# Srp68 – Signal recognition particle subunit SRP68, Rattus norvegicus

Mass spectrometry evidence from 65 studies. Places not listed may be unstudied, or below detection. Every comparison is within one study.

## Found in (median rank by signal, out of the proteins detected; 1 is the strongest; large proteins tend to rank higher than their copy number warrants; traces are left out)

  oligodendrocyte precursor cells — #610 of 3400 (1 study)
  INS-1E cells — #860 of 6300 (2 studies, 710 to 1000)
  heart primordium — #980 of 7200 (1 study)
  submandibular gland — #800 of 4700 (1 study)
  primitive heart tube — #1000 of 7100 (1 study)
  cardiac fibroblasts — #690 of 2800 (1 study)
  RCS cells — #780 of 3400 (1 study)
  prostate — #900 of 3900 (1 study)
  bone marrow mesenchymal stromal cells — #1400 of 7300 (1 study)
  thymus — #1000 of 3800 (1 study)
  cultured neuronal cells — #1300 of 6300 (1 study)
  INS-1 cells — #1200 of 5000 (1 study)
  R28 cells — #1100 of 4200 (1 study)
  NR8383 cells — #1400 of 6000 (1 study)
  atrial cardiomyocytes — #1200 of 4400 (1 study)
  cardiomyocyte-neuron co-culture — #900 of 2500 (1 study)
  cortical neurons — #1200 of 4700 (1 study)
  neurointermediate lobe of pituitary — #1700 of 7400 (2 studies, 1500 to 2000)
  liver — #1200 of 3700 (7 studies, 540 to 1800)
  cardiomyocytes — #1300 of 4000 (3 studies, 830 to 2000)
  nucleus accumbens — #1800 of 5900 (2 studies, 1600 to 1900)
  astrocytes — #1400 of 3700 (1 study)
  primary hepatocytes — #1100 of 2200 (1 study)
  ovary — #1200 of 2400 (1 study)
  lung — #2100 of 7600 (2 studies, 1900 to 2300)
  left atrium — #1900 of 5600 (1 study)
  blood — #950 of 1400 (1 study)
  kidney — #2300 of 7300 (3 studies, 2000 to 2400)
  left ventricle — #2000 of 5400 (1 study)
  right atrium — #2100 of 5700 (1 study)
  hippocampus — #2100 of 5600 (5 studies, 1400 to 3200)
  cerebellum molecular layer — #2100 of 5100 (1 study)
  testis — #2000 of 4400 (2 studies, 1900 to 2000)
  spermatids — #1900 of 4200 (1 study)
  PC12 cells — #1800 of 3700 (2 studies, 1400 to 2200)
  right ventricle — #2200 of 5300 (1 study)
  spermatocytes — #2000 of 4300 (1 study)
  kidney tubules — #2500 of 5900 (1 study)
  cerebellar white matter — #2300 of 4900 (1 study)
  medial amygdala — #2300 of 4500 (1 study)
  medial prefrontal cortex — #2300 of 4500 (1 study)
  heart — #2500 of 5500 (4 studies, 1200 to 3000)
  Sertoli cells — #2300 of 4400 (1 study)
  frontal cortex — #2800 of 5800 (2 studies, 2700 to 2900)
  trigeminal ganglion — #2600 of 4800 (1 study)
  heart left ventricle — #2100 of 3300 (4 studies, 960 to 2600)
  skeletal muscle — #2200 of 3400 (1 study)
  glomerulus — #3000 of 6200 (1 study)
  brain — #3000 of 5700 (2 studies, 2000 to 3900)
  cerebral cortex — #2600 of 3900 (1 study)
  spinal cord — #3400 of 6700 (2 studies, 2500 to 4300)

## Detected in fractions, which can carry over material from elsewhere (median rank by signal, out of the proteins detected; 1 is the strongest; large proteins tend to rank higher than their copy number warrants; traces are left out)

  INS-1E cells, membranes — #520 of 9300 (1 study)
  L6 myoblasts, membranes — #640 of 6200 (1 study)
  INS-1E cells, nucleus — #1900 of 9300 (1 study)
  liver, microsomes — #1500 of 5400 (1 study)
  INS-1E cells, cytoplasm — #1900 of 6800 (1 study)

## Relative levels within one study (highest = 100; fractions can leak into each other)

  fractions of INS-1E cells: membranes 100, whole 47, nucleus 23, cytoplasm 18

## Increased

  morphine (10 mg/kg daily, 10 days) vs saline control — liver microsomal fraction of adult male Wistar rats — 2.1× (n=3)

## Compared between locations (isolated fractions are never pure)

  cytoplasm vs total lysate — Rattus norvegicus INS-1E cells — 3.1× lower (n=3)
  membrane fraction vs total lysate — Rattus norvegicus INS-1E cells — 1.7× higher (n=3)
  nucleus vs total lysate — Rattus norvegicus INS-1E cells — 2× lower (n=3)